## N-carbamoyl-beta-alanine amidohydrolase, putative (PP_4034), Pseudomonas putida

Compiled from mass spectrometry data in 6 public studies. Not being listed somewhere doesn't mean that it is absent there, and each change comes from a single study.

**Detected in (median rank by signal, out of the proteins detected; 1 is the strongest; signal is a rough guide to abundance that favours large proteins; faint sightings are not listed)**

cultured cells [#350 of 1800 (6 studies, 100 to 540)]

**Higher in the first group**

engineered Pseudomonas putida KT2440 strain 2162 cells | fleQ deletion vs parent strain | 3.2× (n=4)
engineered Pseudomonas putida KT2440 strain 2162 cells | gacA deletion vs parent strain | 5.1× (n=4)
Pseudomonas putida KT2440 wild-type strain cultures | acetate vs glucose as carbon source | 4.5× (n=3)
cells of engineered Pseudomonas putida KT2440 strains | evolved strain LSM1 vs parental strain JE3692, both in high sugar mixture medium | 3.3× (n=4)
Pseudomonas putida KT2440 wild-type cells carrying plasmid pTE518 | 2 g/L isoprenol vs glucose | 1.9× (n=2)
Pseudomonas putida KT2440 engineered strain 2595 | 24 h vs 8 h in tubes | 1.6× (n=3)
Pseudomonas putida KT2440 engineered strain 2595 | 48 h vs 8 h in tubes | 1.6× (n=3)

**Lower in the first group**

Pseudomonas putida KT2440 carrying an empty vector | 1 g/L isoprenol vs no isoprenol | 3.6× (n=4)
genome-reduced Pseudomonas putida KT2440 SEM1.4 cells grown on acetate minimal medium | acetate-evolved clone vs parental strain, both grown in 100 mM acetate | 2.3× (n=4)
genome-reduced Pseudomonas putida KT2440 SEM1.4 cells grown on acetate minimal medium | gacA E197K and fabB L77P double mutant vs parental strain, both grown in 100 mM acetate | 2.4× (n=4)